**CELE_R31.2 (ANK_REP_REGION domain-containing protein) in Caenorhabditis elegans [Q22015]**

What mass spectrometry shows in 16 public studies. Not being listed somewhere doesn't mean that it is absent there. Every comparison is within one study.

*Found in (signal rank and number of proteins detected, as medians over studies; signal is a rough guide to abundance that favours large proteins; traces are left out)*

whole organism; no. 1400 of 4100 (6 studies, 660 to 2500)
intestine; no. 1200 of 2100 (1 study)
whole body; no. 2200 of 5100 (3 studies, 1200 to 2800)
young adult; no. 2300 of 4900 (1 study)
whole animal; no. 2700 of 5500 (2 studies, 2000 to 3400)

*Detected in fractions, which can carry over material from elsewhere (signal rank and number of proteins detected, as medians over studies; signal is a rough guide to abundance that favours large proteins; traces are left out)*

whole animal, polysomes; no. 350 of 2900 (1 study)

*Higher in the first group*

whole adult Caenorhabditis elegans worms fed E. coli HT115; adult day 12 vs adult day 2, both control RNAi: 1.9× (n=5)

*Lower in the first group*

whole L1 larvae of Caenorhabditis elegans lin-52(n771) mutants; UV-B (60 mJ/cm2, 6 h) vs mock treatment: 1.6× (n=5)
whole adult C. elegans worms; day 15 vs day 1 of adulthood, wild type: 1.9× (n=4)
whole adult Caenorhabditis elegans worms fed E. coli HT115; tif-1A RNAi vs control RNAi at adult day 12: 1.9× (n=5)

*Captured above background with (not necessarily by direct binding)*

streptavidin pull-downs of biotinylated proteins from whole Caenorhabditis elegans animals; DAF-16::TurboID pull-down vs control line pull-down, wild-type background: quantified only in DAF-16 wild type (n=3)
streptavidin pull-downs of biotinylated proteins from whole Caenorhabditis elegans animals; DAF-16::TurboID pull-down in daf-2(e1370) vs control line pull-down: quantified only in DAF-16 daf-2 (n=3)

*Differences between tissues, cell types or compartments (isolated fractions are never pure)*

Caenorhabditis elegans; gonad vs intestine, single-worm tissue: 10× lower (n=6)
Caenorhabditis elegans; gonad vs intestine, tissue pooled from five worms: 25× lower (n=4)